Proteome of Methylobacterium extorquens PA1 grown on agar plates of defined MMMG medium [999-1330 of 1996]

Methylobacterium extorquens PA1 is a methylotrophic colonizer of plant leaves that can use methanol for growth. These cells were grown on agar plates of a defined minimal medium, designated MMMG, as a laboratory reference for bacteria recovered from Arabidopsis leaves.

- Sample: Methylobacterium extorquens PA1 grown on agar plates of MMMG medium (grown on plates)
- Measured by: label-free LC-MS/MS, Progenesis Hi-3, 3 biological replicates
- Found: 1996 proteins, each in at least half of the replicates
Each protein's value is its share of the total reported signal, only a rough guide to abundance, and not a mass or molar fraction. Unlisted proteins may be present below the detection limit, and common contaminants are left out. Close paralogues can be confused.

id	protein_name	abundance (ppm)
WP_012252170.1	2'-deoxycytidine 5'-triphosphate deaminase	90
WP_012252317.1	aminopeptidase N	90
WP_003599981.1	acyl carrier protein	90
WP_012254578.1	aspartate carbamoyltransferase	90
WP_003604639.1	ATP-dependent protease	90
WP_012255701.1	hypothetical protein	89
WP_042509033.1	tRNA threonylcarbamoyladenosine biosynthesis protein TsaE	89
WP_004446373.1	hypothetical protein	89
WP_012253942.1	ABC transporter substrate-binding protein	88
WP_012252540.1	RNA-binding protein	88
WP_012252739.1	DNA topoisomerase IV subunit A	88
WP_012255766.1	GcrA cell cycle regulator	88
WP_012255785.1	peptidoglycan-binding protein LysM	88
WP_012253914.1	3'-5' exonuclease	88
WP_012253408.1	hypothetical protein	88
WP_012252560.1	aldehyde oxidase	87
WP_003604447.1	hypothetical protein	87
WP_003602763.1	cytochrome c-550 PedF	86
WP_012255120.1	hypothetical protein	86
WP_012254928.1	DNA-binding protein	86
WP_012253912.1	hypothetical protein	86
WP_012255808.1	Holliday junction DNA helicase RuvB	85
WP_003607156.1	hypothetical protein	85
WP_003597531.1	radical SAM protein	85
WP_012253740.1	glutathione-disulfide reductase	84
WP_012255801.1	thiol:disulfide oxidoreductase	84
WP_012253355.1	alpha/beta hydrolase	84
WP_012254768.1	hypothetical protein	84
WP_012254833.1	short chain dehydrogenase	83
WP_012253431.1	hypothetical protein	83
WP_012255551.1	hydroxymethylpyrimidine/phosphomethylpyrimidine kinase	83
WP_015950686.1	c-type cytochrome, methanol metabolism-related	82
WP_012252366.1	thiazole synthase	82
WP_012255827.1	mannose-1-phosphate guanylyltransferase/mannose-6-phosphate isomerase	82
WP_003600038.1	cytidylate kinase	81
WP_012253790.1	ABC transporter	81
WP_042509202.1	homoserine kinase	81
WP_003606557.1	DNA-binding response regulator	81
WP_012255616.1	short-chain dehydrogenase	81
WP_012254177.1	hypothetical protein	81
WP_042509037.1		81
WP_012253944.1	branched chain amino acid ABC transporter substrate-binding protein	81
WP_003601209.1	uracil phosphoribosyltransferase	81
WP_042508860.1	hypothetical protein	80
WP_042509010.1	hypothetical protein	80
WP_003604008.1	hypothetical protein	80
WP_012254703.1	sugar transporter	80
WP_012255613.1	NADPH:quinone oxidoreductase	80
WP_003602574.1	3-methyl-2-oxobutanoate hydroxymethyltransferase	80
WP_012255294.1	hypothetical protein	79
WP_042508595.1	circadian clock protein KaiC	79
WP_003604767.1	hypothetical protein	79
WP_003598108.1	CoA-binding protein	79
WP_012252595.1	hypothetical protein	79
WP_012253487.1	squalene synthase HpnD	78
WP_004447459.1	heme biosynthesis protein HemY	78
WP_012255507.1	hypothetical protein	78
WP_012253536.1	phosphogluconate dehydratase	78
WP_052293437.1	FkbM family methyltransferase	78
WP_012254223.1	polyphenol oxidase	77
WP_042508911.1	copper-binding protein	77
WP_012253486.1	squalene synthase HpnC	77
WP_012255202.1	hypothetical protein	77
WP_003599654.1	hypothetical protein	77
WP_012255348.1	peptidase M23	77
WP_012255842.1	photosynthetic reaction center subunit H	76
WP_012253484.1	1-deoxy-D-xylulose-5-phosphate synthase	76
WP_012252922.1	ABC transporter substrate-binding protein	76
WP_003598026.1	exopolyphosphatase	76
WP_012255070.1	alcohol dehydrogenase	76
WP_012255893.1	glutathionine S-transferase	76
WP_012254350.1	hypothetical protein	76
WP_042509055.1	hypothetical protein	76
WP_003599593.1	DNA-binding response regulator	75
WP_042509133.1	ribonuclease HI	75
WP_012254435.1	thiol:disulfide oxidoreductase	75
WP_012254874.1	1-aminocyclopropane-1-carboxylate deaminase	75
WP_012254553.1	penicillin-insensitive murein endopeptidase	74
WP_012254059.1	xylose isomerase	74
WP_012252938.1	urease accessory protein UreE	74
WP_042508985.1	hypothetical protein	74
WP_012253202.1	hypothetical protein	74
WP_003605735.1		74
WP_042509147.1	glycosyl transferase	74
WP_012251998.1	integration host factor subunit beta	74
WP_012255726.1	cyclic pyranopterin monophosphate synthase accessory protein	73
WP_012255584.1	hypothetical protein	73
WP_003600422.1	flagellar protein FlbT	73
WP_012253575.1	phosphoribosylglycinamide formyltransferase	72
WP_003605437.1	phosphatase	72
WP_012253804.1	bifunctional ADP-dependent (S)-NAD(P)H-hydrate dehydratase/NAD(P)H-hydrate epimerase	71
WP_012252741.1	hypothetical protein	71
WP_012255110.1	ubiquinone biosynthesis protein UbiB	71
WP_012254295.1	cytidine deaminase	71
WP_012255530.1	bifunctional folylpolyglutamate synthase/dihydrofolate synthase	71
WP_012255754.1	hypothetical protein	71
WP_012254400.1	sodium-translocating pyrophosphatase	71
WP_003605618.1	riboflavin synthase subunit alpha	71
WP_012253188.1	hypothetical protein	71
WP_012255054.1	aldo/keto reductase	71
WP_012252721.1	dihydroxyacetone kinase	71
WP_003600939.1	BolA family transcriptional regulator	71
WP_012253574.1	SpoVR family protein	70
WP_003606016.1	PTS fructose transporter subunit IIA	70
WP_012252093.1		70
WP_012254002.1	Fe-S oxidoreductase	70
WP_012254117.1	peptidoglycan-binding protein	69
WP_012255537.1	TenA family transcriptional regulator	69
WP_012255282.1	VWA domain-containing protein	69
WP_003597705.1	phosphoenolpyruvate synthase regulatory protein	69
WP_012252456.1	hypothetical protein	69
WP_042508797.1	H4MPT-linked C1 transfer pathway protein	69
WP_012254189.1	hybrid sensor histidine kinase/response regulator	69
WP_003603559.1	porin	68
WP_012255644.1	NADH-quinone oxidoreductase subunit F	68
WP_003602251.1	enoyl-CoA hydratase	68
WP_012254027.1	hypothetical protein	68
WP_012255253.1	circadian clock protein KaiC	68
WP_012255671.1	YgiQ family radical SAM protein	68
WP_041929002.1	hypothetical protein	68
WP_012254447.1	NADPH:quinone oxidoreductase	68
WP_012255067.1	exodeoxyribonuclease VII large subunit	68
WP_012253627.1	hypothetical protein	67
WP_012254681.1	23S rRNA methyltransferase	67
WP_012252859.1	hypothetical protein	67
WP_012253768.1	glyoxalase	67
WP_012255786.1	TIGR00730 family Rossman fold protein	67
WP_012253219.1	zinc chelation protein SecC	66
WP_012255281.1	hypothetical protein	66
WP_012253796.1	5-formyltetrahydrofolate cyclo-ligase	66
WP_012252600.1	hypothetical protein	66
WP_012255109.1	phosphopantothenate synthase	65
WP_042508904.1	DNA topoisomerase IV subunit B	65
WP_012252100.1	catalase	65
WP_012252313.1	hypothetical protein	65
WP_042508988.1	peptide synthetase	65
WP_012253478.1	molybdopterin oxidoreductase	65
WP_012253409.1	DNA polymerase III subunit gamma/tau	65
WP_012253564.1	glucan biosynthesis protein G	65
WP_012255740.1	oxidoreductase	65
WP_012255378.1	acyl-CoA dehydrogenase	65
WP_012252599.1	protease	65
WP_012255247.1	acyl-CoA dehydrogenase	64
WP_012254488.1	hypothetical protein	64
WP_042508834.1	nitroreductase	64
WP_042508734.1	hypothetical protein	64
WP_003600762.1	bifunctional uridylyltransferase/uridylyl-removing protein	64
WP_015951333.1	hypothetical protein	64
WP_012254919.1	hypothetical protein	64
WP_003600114.1	cytochrome ubiquinol oxidase subunit I	63
WP_012252717.1	hypothetical protein	63
WP_012254480.1	tRNA threonylcarbamoyladenosine biosynthesis protein TsaB	63
WP_012252885.1	hemolysin secretion protein D	63
WP_012255567.1	hypothetical protein	63
WP_003603100.1	hypothetical protein	63
WP_012254773.1	hypothetical protein	63
WP_012253954.1	YARHG domain-containing protein	63
WP_042508852.1	dehydratase	62
WP_012252988.1	nitrogen fixation regulation protein fixK	62
ZZ_FGCZCont0236	K2CE_HUMAN KERATIN, TYPE II CYTOSKELETAL 6E (CYT	62
WP_012255123.1	peptide deformylase	62
WP_012252870.1	7-carboxy-7-deazaguanine synthase	61
WP_012253974.1	hemolysin	61
WP_012253539.1	hypothetical protein	61
WP_041928919.1	hypothetical protein	61
WP_012254055.1	hypothetical protein	61
WP_012253791.1	D-cysteine desulfhydrase	61
WP_012255727.1	molybdopterin molybdenumtransferase MoeA	61
WP_012253710.1	iron-sulfur cluster assembly scaffold protein	61
WP_042508717.1	molybdenum cofactor biosynthesis protein	60
WP_042509144.1	membrane protein	60
WP_012253795.1	metallophosphoesterase	60
WP_003599888.1	TetR family transcriptional regulator	60
WP_004446669.1	hypothetical protein	60
WP_003604187.1	hypothetical protein	60
WP_015822000.1	cystathionine beta-lyase	60
WP_012253797.1	hypothetical protein	60
WP_041357542.1	urease subunit beta	60
WP_041929130.1	channel protein TolC	60
WP_012253107.1	septum formation inhibitor Maf	59
WP_012252669.1	hypothetical protein	59
WP_012253019.1	peptidoglycan-binding protein	58
WP_012255552.1	thiamine phosphate synthase	58
WP_012252370.1	hypothetical protein	58
WP_012255758.1	hypothetical protein	58
WP_012253055.1	phage capsid protein	58
WP_003605674.1	KpsF/GutQ family protein	58
WP_012255593.1	hypothetical protein	58
WP_012252868.1	ATP-binding protein	57
WP_012253139.1	two-component system response regulator	57
WP_012254033.1	phosphoserine phosphatase	57
WP_012253938.1	acetolactate synthase	57
WP_012255705.1	GntR family transcriptional regulator	57
WP_012253605.1	DNA-binding protein	57
WP_012255835.1	hypothetical protein	57
WP_042509181.1	2-hydroxyhepta-2,4-diene-1,7-dioate isomerase	57
WP_003598018.1	hypothetical protein	57
WP_012254004.1	hypothetical protein	57
WP_012253251.1	diguanylate cyclase	57
WP_012255158.1	arylesterase	57
WP_042508666.1	hypothetical protein	56
WP_012252570.1	SAM-dependent methyltransferase	56
WP_012251908.1	hypothetical protein	56
WP_012255416.1	superoxide dismutase	56
WP_003600273.1	nitrogen regulation protein NR(I)	56
WP_012253670.1	transglutaminase	56
WP_012254550.1	peptide-methionine (S)-S-oxide reductase	56
WP_003603464.1	penicillin-binding protein 1A	55
WP_012253105.1	shikimate dehydrogenase	55
WP_012252146.1	hypothetical protein	55
WP_012253994.1	signal transduction histidine kinase	55
WP_015824538.1	MBL fold metallo-hydrolase	55
WP_042509184.1	hypothetical protein	55
WP_012252023.1	excinuclease ABC subunit A	54
WP_012253400.1	hypothetical protein	54
WP_042509045.1	hypothetical protein	54
WP_012253553.1	diguanylate cyclase	54
WP_042509165.1	hypothetical protein	54
WP_012254237.1	MBL fold metallo-hydrolase	54
WP_012254292.1	thymidine phosphorylase	54
WP_012254789.1	NAD-dependent dehydratase	53
WP_012254504.1	ABC transporter substrate-binding protein	53
WP_012255093.1	glutamine amidotransferase	53
WP_042508675.1	NAD-dependent dehydratase	53
WP_003600275.1	PAS domain-containing sensor histidine kinase	53
WP_012255645.1	formate dehydrogenase subunit alpha	53
WP_012255178.1	glutathione S-transferase	53
WP_012252698.1		53
WP_012254121.1	ABC transporter ATP-binding protein	52
WP_012252742.1	xanthine dehydrogenase accessory factor	52
WP_015950992.1	flagellar motor protein MotA	52
WP_012251997.1	N-(5'-phosphoribosyl)anthranilate isomerase	51
WP_012255794.1	hypothetical protein	51
WP_012253260.1	glyoxalase	51
WP_012252148.1	AMP-dependent synthetase	51
WP_003605874.1	hypothetical protein	50
WP_012254003.1	4Fe-4S ferredoxin	50
WP_012252936.1	Urease accessory protein UreG 2	50
WP_012253324.1	hydroxyisourate hydrolase	50
WP_012253691.1	pantoate--beta-alanine ligase	50
WP_003599951.1	peptidase	50
WP_012253808.1	ribonuclease R	50
WP_003604821.1	hypothetical protein	49
WP_012253982.1	aspartate aminotransferase	49
WP_003600744.1	hypothetical protein	49
WP_012253625.1	creatininase	49
WP_042508720.1	pseudouridine synthase	49
WP_012255859.1	6-phosphogluconolactonase	49
WP_003599551.1	signal protein PDZ	49
WP_012255280.1	VWA domain-containing protein	49
WP_003599942.1	two-component system response regulator	49
WP_003607310.1	DNA-binding response regulator	49
WP_012254886.1	alkane 1-monooxygenase	49
WP_012255397.1	lactoylglutathione lyase	48
WP_012253169.1	lipid kinase	48
WP_015822121.1	molybdenum cofactor biosynthesis protein MoaE	48
WP_012254006.1	aldose 1-epimerase	48
WP_012253806.1	FMN reductase	48
WP_042508763.1	c-type cytochrome biogenesis protein CcmI	48
WP_012255795.1	S-adenosyl-L-methionine (SAM)-dependent methyltransferase PhcB	48
WP_012252220.1	signal transduction histidine kinase	48
WP_012253089.1	uracil-DNA glycosylase	48
WP_012254135.1	catalase	48
WP_012255851.1	transcriptional regulator PpsR	48
WP_012252708.1	glutathione-dependent formaldehyde dehydrogenase	47
WP_015952230.1	ABC transporter ATP-binding protein	47
WP_012252337.1	phosphoketolase	47
WP_012254898.1	hypothetical protein	47
WP_012254384.1	tRNA guanosine(34) transglycosylase Tgt	47
WP_003601479.1	DNA-binding response regulator	47
WP_012254831.1	enoyl-CoA hydratase	47
WP_012254563.1	carbamoyltransferase	47
WP_012254523.1	hypothetical protein	47
WP_012254680.1	adenine deaminase	46
WP_012252559.1	FAD-binding molybdopterin dehydrogenase	46
WP_003600594.1	cell division ATP-binding protein FtsE	46
WP_012752876.1	sugar transporter	46
WP_012254345.1	hypothetical protein	46
WP_012255711.1	hypothetical protein	46
WP_003603744.1	(2Fe-2S)-binding protein	46
WP_003605217.1	amino acid permease	46
WP_012252165.1	hypothetical protein	46
WP_012254676.1	AMP-dependent synthetase	46
WP_012253213.1	glycosyl transferase	46
WP_012252683.1	hypothetical protein	45
WP_012253917.1	ABC transporter ATP-binding protein	45
WP_012254591.1	multidrug efflux RND transporter permease subunit	45
WP_042508777.1	tRNA-binding protein	45
WP_012252237.1	hypothetical protein	45
WP_012255600.1	pyrrolo-quinoline quinone	45
WP_012253216.1	glycosyl transferase	45
WP_012254490.1	hypothetical protein	45
WP_012254496.1	ergothioneine biosynthesis protein EgtB	45
WP_012253373.1	dihydroneopterin aldolase	45
WP_012255899.1	hypothetical protein	45
WP_012252845.1	cobalt ABC transporter substrate-binding protein	45
WP_004446670.1	hypothetical protein	45
WP_012251926.1	alpha/beta hydrolase	45
WP_012255103.1	RND transporter MFP subunit	44
WP_003600922.1	ATP-dependent Clp protease adaptor ClpS	44
WP_012252470.1	tRNA N6-adenosine(37)-threonylcarbamoyltransferase complex transferase subunit TsaD	44
WP_012255155.1	haloacid dehalogenase	44
WP_042508983.1	hypothetical protein	44
WP_012252131.1	glutamine-synthetase adenylyltransferase	44
WP_012255358.1	maltose O-acetyltransferase	44
WP_012253117.1	DSBA oxidoreductase	44
WP_042508836.1	hypothetical protein	43
WP_003604165.1	serine acetyltransferase	43
WP_003601887.1	3-hydroxyacyl-ACP dehydratase	43
WP_003604914.1	hypothetical protein	43
WP_003597962.1	photosystem reaction center subunit H	43
WP_003603578.1	XRE family transcriptional regulator	43
WP_012255471.1	ABC transporter	43
WP_042509054.1	peptidase S10	43
WP_012254186.1	transcriptional regulator	43
WP_012253166.1	pyruvate dehydrogenase	43
WP_003600718.1	DUF3072 domain-containing protein	42
WP_003603554.1	histidine triad (HIT) protein	42
WP_012253671.1	peptidase	42
WP_042509132.1	amidase	42
WP_012255301.1	acyl-CoA synthetase	42
WP_012255579.1	glucoamylase	42
WP_004446275.1	replicative DNA helicase	42
WP_012253751.1	glutathione S-transferase	42
WP_042509131.1	ABC transporter ATP-binding protein	42
WP_012255312.1	phosphoribosyl 1,2-cyclic phosphodiesterase	41
WP_003604426.1	methionine biosynthesis protein MetW	41
WP_003605384.1	hypothetical protein	41
WP_012253755.1	flavin reductase	41
WP_012253602.1	oxidoreductase	41
WP_012254216.1	ABC transporter permease	41
WP_003603680.1	hypothetical protein	41